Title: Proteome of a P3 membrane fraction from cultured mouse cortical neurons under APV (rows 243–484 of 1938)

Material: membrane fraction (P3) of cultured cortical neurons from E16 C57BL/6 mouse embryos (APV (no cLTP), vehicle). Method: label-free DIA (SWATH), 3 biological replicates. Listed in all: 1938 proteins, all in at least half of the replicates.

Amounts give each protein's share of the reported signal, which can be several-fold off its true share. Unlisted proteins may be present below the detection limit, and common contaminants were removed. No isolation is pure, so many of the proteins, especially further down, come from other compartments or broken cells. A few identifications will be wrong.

* Rps21 [Q9CQR2] | 0.078%, annotated in: cytoplasm and cytosol
* Anxa5 [P48036] | 0.078%
* Syp [Q62277] | 0.078%, annotated in: cytoplasmic vesicle and secretory vesicle
* Aldh7a1 [Q9DBF1] | 0.077%, annotated in: cytoplasm and cytosol
* Iars1 [Q8BU30] | 0.077%, annotated in: cytoplasm and cytosol
* Scamp1 [Q8K021] | 0.077%, annotated in: Golgi and recycling endosome membrane
* Idh1 [O88844] | 0.077%, annotated in: cytoplasm and cytosol
* Eif2s3x [Q9Z0N1] | 0.076%, annotated in: cytoplasm and cytosol
* Acat1 [Q8QZT1] | 0.076%, annotated in: mitochondrion
* Got1 [P05201] | 0.076%, annotated in: cytoplasm
* Pdia3 [P27773] | 0.076%, annotated in: endoplasmic reticulum and melanosome
* Rps5 [P97461] | 0.076%, annotated in: cytoplasm and nucleus
* Farsb [Q9WUA2] | 0.075%, annotated in: cytoplasm
* Rps24 [P62849] | 0.075%, annotated in: cytoplasm and nucleus
* Rpl17 [Q9CPR4] | 0.075%, annotated in: cytoplasm
* Rab3a [P63011] | 0.075%, annotated in: cytoplasm and cytosol
* Mapt [P10637] | 0.075%, annotated in: cytoplasm and cytosol
* Psmc1 [P62192] | 0.075%, annotated in: cytoplasm and nucleus
* Cad [B2RQC6] | 0.075%, annotated in: cytoplasm and nucleus
* Rpl31 [P62900] | 0.074%, annotated in: cytoplasm
* Stip1 [Q60864] | 0.072%, annotated in: cytoplasm and nucleus
* Dclk1 [Q9JLM8] | 0.072%
* Rhob [P62746] | 0.072%, annotated in: late endosome membrane and cell membrane
* Ddx1 [Q91VR5] | 0.072%, annotated in: nucleus and cytoplasm
* Tubb5 [P99024] | 0.071%, annotated in: cytoplasm and cytoskeleton
* Arcn1 [Q5XJY5] | 0.071%, annotated in: cytoplasm and Golgi
* Pgam1 [Q9DBJ1] | 0.071%
* Ap2a2 [P17427] | 0.07%, annotated in: cell membrane and membrane
* Dnm1 [P39053] | 0.07%, annotated in: cell membrane and membrane
* Psmd12 [Q9D8W5] | 0.07%
* Rpl38 [Q9JJI8] | 0.07%, annotated in: cytoplasm
* Rpl5 [P47962] | 0.069%, annotated in: cytoplasm and nucleus
* Cdc42 [P60766] | 0.069%, annotated in: cell membrane and midbody
* Negr1 [Q80Z24] | 0.068%, annotated in: cell membrane
* Aimp2 [Q8R010] | 0.068%, annotated in: cytoplasm and cytosol
* Lars1 [Q8BMJ2] | 0.068%, annotated in: cytoplasm
* Ddx39a/Ddx39b [Q8VDW0] | 0.068%, annotated in: nucleus and cytoplasm
* Dpysl4 [O35098] | 0.068%, annotated in: cytoplasm
* Hacd3 [Q8K2C9] | 0.066%, annotated in: endoplasmic reticulum
* Ddx3x [Q62167] | 0.066%, annotated in: cell membrane and nucleus
* Sec23a [Q01405] | 0.066%, annotated in: cytoplasmic vesicle and copii-coated vesicle membrane
* Ppp3cb/Ppp3ca [P48453] | 0.066%, annotated in: cytoplasm
* Ap2b1 [Q9DBG3] | 0.066%, annotated in: cell membrane and membrane
* Rpl15 [Q9CZM2] | 0.065%, annotated in: cytoplasm
* Ube2n [P61089] | 0.065%, annotated in: nucleus and cytoplasm
* Psmd14 [O35593] | 0.065%
* Vamp2 [P63044] | 0.064%, annotated in: cytoplasmic vesicle and secretory vesicle
* Flna [Q8BTM8] | 0.064%, annotated in: cytoplasm and cell cortex
* Tpi1 [P17751] | 0.064%, annotated in: cytoplasm
* Psmb4 [P99026] | 0.063%, annotated in: cytoplasm and nucleus
* Rpl34 [Q9D1R9] | 0.063%, annotated in: cytoplasm and cytosol
* Psma7 [Q9Z2U0] | 0.063%, annotated in: cytoplasm and nucleus
* Vps35 [Q9EQH3] | 0.062%, annotated in: cytoplasm and membrane
* Gars1 [Q9CZD3] | 0.062%, annotated in: cytoplasm and mitochondrion
* Ctsd [P18242] | 0.061%, annotated in: lysosome and melanosome
* Aimp1 [P31230] | 0.061%, annotated in: nucleus and cytoplasm
* P4hb [P09103] | 0.061%, annotated in: endoplasmic reticulum and melanosome
* Gfap [P03995] | 0.061%, annotated in: cytoplasm
* Slc6a11 [P31650] | 0.061%, annotated in: cell membrane
* Rpl27a [P14115] | 0.06%, annotated in: cytoplasm
* Abcd3 [P55096] | 0.059%, annotated in: peroxisome
* Acsl6 [Q91WC3] | 0.059%, annotated in: mitochondrion and peroxisome
* Copa [Q8CIE6] | 0.059%, annotated in: cytoplasm and Golgi
* Gpc4 [P51655] | 0.059%, annotated in: cell membrane and secreted
* Adrm1 [Q9JKV1] | 0.059%, annotated in: cytoplasm and nucleus
* Camk2g [Q923T9] | 0.058%, annotated in: sarcoplasmic reticulum membrane
* Eif3b [Q8JZQ9] | 0.058%, annotated in: cytoplasm and stress granule
* Psap [Q61207] | 0.058%, annotated in: secreted and lysosome
* Khsrp [Q3U0V1] | 0.058%, annotated in: nucleus and cytoplasm
* Vapa [Q9WV55] | 0.058%, annotated in: endoplasmic reticulum and cell membrane
* Syncrip [Q7TMK9] | 0.057%, annotated in: nucleus and nucleoplasm
* Atp6v1e1 [P50518] | 0.057%, annotated in: apical cell membrane and cytoplasmic vesicle
* Myl12b [Q3THE2] | 0.057%
* Eif3g [Q9Z1D1] | 0.057%, annotated in: cytoplasm and nucleus
* Me1 [P06801] | 0.057%, annotated in: cytoplasm
* Pea15 [Q62048] | 0.056%, annotated in: cytoplasm
* Usp5 [P56399] | 0.056%, annotated in: cytoplasm and stress granule
* Robo2 [Q7TPD3] | 0.056%, annotated in: membrane
* Abce1 [P61222] | 0.056%, annotated in: cytoplasm and mitochondrion
* Hnrnpr [Q8VHM5] | 0.056%
* Wars1 [P32921] | 0.055%, annotated in: cytoplasm
* Fabp5 [Q05816] | 0.055%, annotated in: cytoplasm and nucleus
* Psma8/Psma7 [Q9CWH6] | 0.055%, annotated in: nucleus
* Rab6a [P35279] | 0.055%, annotated in: Golgi and cytoplasmic vesicle
* Rab11b [P46638] | 0.055%, annotated in: recycling endosome membrane and cytoplasmic vesicle
* Hspa5 [P20029] | 0.055%, annotated in: endoplasmic reticulum and melanosome
* Atp1a2 [Q6PIE5] | 0.055%, annotated in: membrane and cell membrane
* Serpinh1 [P19324] | 0.055%, annotated in: endoplasmic reticulum
* Yars1 [Q91WQ3] | 0.055%, annotated in: cytoplasm and nucleus
* Dlat [Q8BMF4] | 0.055%, annotated in: mitochondrion
* Rab35 [Q6PHN9] | 0.055%, annotated in: cell membrane and membrane
* Rps19 [Q9CZX8] | 0.055%, annotated in: cytoplasm and nucleus
* Prmt1 [Q9JIF0] | 0.054%, annotated in: nucleus and nucleoplasm
* Eprs1 [Q8CGC7] | 0.054%, annotated in: cytoplasm and cytosol
* Eif3c [Q8R1B4] | 0.054%, annotated in: cytoplasm
* Pdha1 [P35486] | 0.054%, annotated in: mitochondrion
* Pcbp1 [P60335] | 0.054%, annotated in: nucleus and cytoplasm
* Map1a [Q9QYR6] | 0.054%, annotated in: cytoplasm and cytoskeleton
* Ilf2 [Q9CXY6] | 0.054%, annotated in: nucleus and nucleolus
* Atp6v1g2 [Q9WTT4] | 0.054%, annotated in: melanosome and cytoplasmic vesicle
* Hnrnpab [Q99020] | 0.054%, annotated in: nucleus and cytoplasm
* Mars1 [Q68FL6] | 0.053%, annotated in: cytoplasm and cytosol
* Gnaq [P21279] | 0.053%, annotated in: cell membrane and Golgi
* Vdac3 [Q60931] | 0.053%, annotated in: mitochondrion and membrane
* Rpl26 [P61255] | 0.053%, annotated in: cytoplasm
* Gart [Q64737] | 0.053%
* Pdia6 [Q922R8] | 0.052%, annotated in: endoplasmic reticulum and cell membrane
* Rars1 [Q9D0I9] | 0.052%, annotated in: cytoplasm and cytosol
* H3-5/H3c1/H3c2/… [P02301] | 0.052%, annotated in: nucleus and chromosome
* Prpsap2 [Q8R574] | 0.051%
* Ncdn [Q9Z0E0] | 0.051%, annotated in: cytoplasm and cytosol
* Hsph1 [Q61699] | 0.051%, annotated in: cytoplasm and nucleus
* Snd1 [Q78PY7] | 0.051%, annotated in: cytoplasm and nucleus
* Myo18a [Q9JMH9] | 0.051%, annotated in: Golgi and cytoplasm
* Rpl11 [Q9CXW4] | 0.051%, annotated in: nucleus and nucleolus
* Cops2 [P61202] | 0.051%, annotated in: cytoplasm and nucleus
* Atp1a1 [Q8VDN2] | 0.051%, annotated in: cell membrane and basolateral cell membrane
* Gnb2 [P62880] | 0.05%, annotated in: cytoplasm and perinuclear region
* Copb1 [Q9JIF7] | 0.05%, annotated in: cytoplasm and Golgi
* Gda [Q9R111] | 0.05%
* Dctn1 [O08788] | 0.05%, annotated in: cytoplasm and cytoskeleton
* Tpd52l2 [Q9CYZ2] | 0.05%
* Arpc1a [Q9R0Q6] | 0.05%, annotated in: cytoplasm and cytoskeleton
* Nme1 [P15532] | 0.05%, annotated in: cytoplasm and nucleus
* Psmd4 [O35226] | 0.049%
* Sars1 [P26638] | 0.049%, annotated in: cytoplasm and nucleus
* Hspa12a [Q8K0U4] | 0.049%, annotated in: cytoplasm and nucleus
* Coro2b [Q8BH44] | 0.048%, annotated in: cytoplasm and cytoskeleton
* Usp9x [P70398] | 0.048%, annotated in: cytoplasm and cytosol
* Eif3l [Q8QZY1] | 0.048%, annotated in: cytoplasm
* Kars1 [Q99MN1] | 0.048%, annotated in: cytoplasm and cytosol
* Gdi1 [P50396] | 0.048%, annotated in: cytoplasm and Golgi
* Gnb1 [P62874] | 0.048%
* Arf3/Arf1 [P61205] | 0.048%, annotated in: Golgi and cytoplasm
* RTRAF [Q9CQE8] | 0.048%, annotated in: nucleus and cytoplasm
* Tsn [Q62348] | 0.048%, annotated in: cytoplasm and nucleus
* Ppp1ca/Ppp1cb [P62137] | 0.048%, annotated in: cytoplasm and nucleus
* Farsa [Q8C0C7] | 0.048%, annotated in: cytoplasm
* Slc1a2 [P43006] | 0.048%, annotated in: cell membrane
* Get3 [O54984] | 0.048%, annotated in: cytoplasm and endoplasmic reticulum
* Eif3m [Q99JX4] | 0.047%, annotated in: cytoplasm
* Sptb/Sptbn1 [P15508] | 0.047%, annotated in: cytoplasm and cytoskeleton
* Pfn2 [Q9JJV2] | 0.047%, annotated in: cytoplasm and cytoskeleton
* Hnrnpc [Q9Z204] | 0.047%, annotated in: nucleus
* Tpp1 [O89023] | 0.047%, annotated in: lysosome and melanosome
* Rnft2 [Q3UF64] | 0.047%, annotated in: membrane
* Sod1 [P08228] | 0.047%, annotated in: cytoplasm and nucleus
* Dstn [Q9R0P5] | 0.047%
* Anxa2 [P07356] | 0.046%, annotated in: secreted and extracellular space
* Pfkm [P47857] | 0.046%, annotated in: cytoplasm and cell projection
* Tufm [Q8BFR5] | 0.046%, annotated in: mitochondrion
* Ergic1 [Q9DC16] | 0.046%, annotated in: endoplasmic reticulum and Golgi
* Syngr1 [O55100] | 0.046%, annotated in: cytoplasmic vesicle and secretory vesicle
* Eif3h [Q91WK2] | 0.046%, annotated in: cytoplasm
* Psmc4 [P54775] | 0.045%, annotated in: cytoplasm and nucleus
* Fh [P97807] | 0.045%, annotated in: mitochondrion and cytoplasm
* Ahcy [P50247] | 0.045%, annotated in: cytoplasm and melanosome
* Uchl1 [Q9R0P9] | 0.045%, annotated in: cytoplasm and endoplasmic reticulum
* Tubb2b [Q9CWF2] | 0.045%, annotated in: cytoplasm and cytoskeleton
* Septin8 [Q8CHH9] | 0.045%, annotated in: cytoplasm and cytoskeleton
* Mapk3 [Q63844] | 0.045%, annotated in: cytoplasm and nucleus
* Tmem33 [Q9CR67] | 0.045%, annotated in: endoplasmic reticulum and melanosome
* Rpl3 [P27659] | 0.045%, annotated in: nucleus and nucleolus
* Snap25 [P60879] | 0.045%, annotated in: cytoplasm and perinuclear region
* Usp14 [Q9JMA1] | 0.044%, annotated in: cytoplasm and cell membrane
* Syngr3 [Q8R191] | 0.044%, annotated in: cytoplasmic vesicle and secretory vesicle
* Atp2a2 [O55143] | 0.044%, annotated in: endoplasmic reticulum and sarcoplasmic reticulum membrane
* Rps27a [P62983] | 0.044%, annotated in: cytoplasm and nucleus
* Psmd13 [Q9WVJ2] | 0.043%
* Spock1 [Q62288] | 0.043%, annotated in: secreted and extracellular space
* Psme1 [P97371] | 0.043%
* Aars1 [Q8BGQ7] | 0.043%, annotated in: cytoplasm and nucleus
* Scarb2 [O35114] | 0.043%, annotated in: lysosome
* Psmb7 [P70195] | 0.043%, annotated in: cytoplasm and nucleus
* Mfge8 [P21956] | 0.043%, annotated in: membrane and secreted
* Rpl13a [P19253] | 0.043%, annotated in: cytoplasm
* Ina [P46660] | 0.042%
* G3bp2 [P97379] | 0.042%, annotated in: cytoplasm and stress granule
* Slc25a5 [P51881] | 0.042%, annotated in: mitochondrion and membrane
* Ubap2l [Q80X50] | 0.042%, annotated in: nucleus and chromosome
* Hnrnpa1 [P49312] | 0.042%, annotated in: nucleus and cytoplasm
* Myo5a [Q99104] | 0.042%
* Psat1 [Q99K85] | 0.042%
* Myh11/Myh14/Myh9 [O08638] | 0.042%, annotated in: melanosome and cytoplasm
* Slc4a4 [O88343] | 0.042%, annotated in: basolateral cell membrane and cell membrane
* Ran [P62827] | 0.042%, annotated in: nucleus and cytoplasm
* Eif3d [O70194] | 0.042%, annotated in: cytoplasm
* Rpl39 [P62892] | 0.041%, annotated in: cytoplasm
* Eif4a1 [P60843] | 0.041%, annotated in: cytoplasm and perinuclear region
* Hexb [P20060] | 0.041%, annotated in: lysosome and cytoplasmic vesicle
* Mapk1 [P63085] | 0.04%, annotated in: cytoplasm and cytoskeleton
* Rab14 [Q91V41] | 0.04%, annotated in: recycling endosome and early endosome membrane
* Psme2 [P97372] | 0.04%
* Lrp1 [Q91ZX7] | 0.04%, annotated in: cell membrane and membrane
* Hexa [P29416] | 0.039%, annotated in: lysosome
* Slc12a5 [Q91V14] | 0.039%, annotated in: cell membrane and cell projection
* Ssb [P32067] | 0.039%, annotated in: nucleus
* Csnk2a1 [Q60737] | 0.039%, annotated in: nucleus
* Cadm3 [Q99N28] | 0.039%, annotated in: cell membrane and cell junction
* Atp5pd [Q9DCX2] | 0.039%, annotated in: mitochondrion
* Vsnl1 [P62761] | 0.039%
* Pcsk1n [Q9QXV0] | 0.039%, annotated in: secreted and Golgi
* Fscn1 [Q61553] | 0.039%, annotated in: cytoplasm and cytosol
* Prkaca [P05132] | 0.038%, annotated in: cytoplasm and cell membrane
* Ppp1cb [P62141] | 0.038%, annotated in: cytoplasm and nucleus
* Atp5mf [P56135] | 0.038%, annotated in: mitochondrion
* Synj1 [Q8CHC4] | 0.038%, annotated in: cytoplasm and perinuclear region
* Arpc5l [Q9D898] | 0.038%, annotated in: cytoplasm and cytoskeleton
* Aqp4 [P55088] | 0.038%, annotated in: cell membrane and basolateral cell membrane
* Ppp2r5d [Q7TNL5] | 0.038%
* Csnk2b [P67871] | 0.038%, annotated in: nucleus
* Naca [P70670] | 0.038%, annotated in: cytoplasm and nucleus
* Atp6ap1 [Q9R1Q9] | 0.038%, annotated in: endoplasmic reticulum and cytoplasmic vesicle
* Tmed9 [Q99KF1] | 0.037%, annotated in: endoplasmic reticulum and Golgi
* Agl [F8VPN4] | 0.037%
* Capza1 [P47753] | 0.037%, annotated in: cytoplasm and cytoskeleton
* Nap1l1 [P28656] | 0.037%, annotated in: nucleus and cytoplasm
* Idh3a [Q9D6R2] | 0.037%, annotated in: mitochondrion
* Hspa4l [P48722] | 0.037%, annotated in: cytoplasm and nucleus
* Hapln1 [Q9QUP5] | 0.037%, annotated in: secreted and extracellular space
* Gnai2 [P08752] | 0.037%, annotated in: cytoplasm and cytoskeleton
* Rpl22 [P67984] | 0.036%, annotated in: cytoplasm
* Ndufa4 [Q62425] | 0.036%, annotated in: mitochondrion
* Dnm1l [Q8K1M6] | 0.036%, annotated in: cytoplasm and cytosol
* Pura [P42669] | 0.036%, annotated in: nucleus
* Rtcb [Q99LF4] | 0.036%, annotated in: nucleus and cytoplasm
* Coro1c [Q9WUM4] | 0.036%, annotated in: cell membrane and cell projection
* Septin5 [Q9Z2Q6] | 0.036%, annotated in: cytoplasm and cytoskeleton
* Purb [O35295] | 0.036%, annotated in: nucleus
* Sbf1 [Q6ZPE2] | 0.036%, annotated in: cytoplasm and perinuclear region
* Sv2a [Q9JIS5] | 0.036%, annotated in: presynapse and cytoplasmic vesicle
* Mpdu1 [Q9R0Q9] | 0.035%, annotated in: membrane
* G3bp1 [P97855] | 0.035%, annotated in: cytoplasm and cytosol
* Ddx39b [Q9Z1N5] | 0.035%, annotated in: nucleus and cytoplasm
* Pgrmc1 [O55022] | 0.035%, annotated in: microsome membrane and endoplasmic reticulum
* Dlst [Q9D2G2] | 0.035%, annotated in: mitochondrion and nucleus
* Ccar2 [Q8VDP4] | 0.035%, annotated in: nucleus and cytoplasm
* Qars1 [Q8BML9] | 0.035%, annotated in: cytoplasm and cytosol
* Srsf3 [P84104] | 0.035%, annotated in: nucleus and cytoplasm
* Kpnb1 [P70168] | 0.035%, annotated in: cytoplasm and nucleus
* Atp6v0a2/Atp6v0a1 [P15920] | 0.035%, annotated in: cell membrane and endosome membrane
* Rac1 [P63001] | 0.035%, annotated in: cell membrane and melanosome